# Octadecanedioic acid

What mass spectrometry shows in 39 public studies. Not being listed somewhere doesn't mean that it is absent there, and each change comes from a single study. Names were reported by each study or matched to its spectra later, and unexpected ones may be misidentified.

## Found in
  blood plasma (Homo sapiens) — 12 studies
  blood serum (Mus musculus) — 8 studies
  blood serum (Homo sapiens) — 6 studies
  feces (Homo sapiens) — 3 studies
  blood plasma (Mus musculus) — 2 studies
  colon contents (Mus musculus) — 2 studies
  cecal contents (Mus musculus) — 2 studies
  edible part (Allium cepa) — 1 study
  edible part (Allium sativum) — 1 study
  edible part (Fragaria x ananassa) — 1 study
  edible part (Glycine max) — 1 study
  blood serum (Homo sapiens with Plasmodium falciparum) — 1 study
  liver (Homo sapiens) — 1 study
  colorectal cancer cells (Homo sapiens) — 1 study
  A549 cells (Homo sapiens) — 1 study
  blood plasma (Mus musculus with Plasmodium chabaudi) — 1 study
  hippocampus (Mus musculus) — 1 study
  hypothalamus (Mus musculus) — 1 study
  medulla (Mus musculus) — 1 study
  midbrain (Mus musculus) — 1 study
  olfactory bulb (Mus musculus) — 1 study
  pons (Mus musculus) — 1 study
  thalamus (Mus musculus) — 1 study
  basal ganglia (Mus musculus) — 1 study
  cecum (Mus musculus with Escherichia coli) — 1 study
  cecum (Mus musculus) — 1 study
  stomach contents (Mus musculus) — 1 study
  proximal small intestine contents (Mus musculus) — 1 study
  mid small intestine contents (Mus musculus) — 1 study
  distal small intestine contents (Mus musculus) — 1 study
  edible part (Musa acuminata) — 1 study
  edible part (Olea europaea) — 1 study
  edible part (Prunus persica) — 1 study
  blood plasma (Rattus norvegicus) — 1 study
  edible part (Zea mays) — 1 study
  small intestine lumen (microbial community with Homo sapiens) — 1 study
  stool (microbial community with Homo sapiens) — 1 study

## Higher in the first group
  serum of male C57BL/6 STAM-model mice at 4 weeks of age | STZ plus high-fat diet (STAM) vs control at 4 weeks of age | 1.6× (n=5)
  stool of people with primary Clostridioides difficile infection | week 4 vs week 1 after diagnosis | 3.2× (n=36)

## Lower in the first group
  human A549 lung cancer cells with doxycycline-inducible NRF2 shRNA and shRNA-resistant full-length NRF2 | doxycycline (endogenous NRF2 knockdown, full-length NRF2 rescue) vs no doxycycline | 3.6× (n=4)
  caecal contents of adult male conventional C57BL/6J mice | restraint stress (collected 45 min later) vs naive | 1.9× (n=7)
  luminal contents of the cecum of C57BL/6 mice | amoxicillin vs vehicle | 3.8× (n=6)
  luminal contents of the colon of C57BL/6 mice | amoxicillin vs vehicle | 2.3× (n=5)
  human feces | colorectal adenoma vs healthy controls | 3.3× (n=30)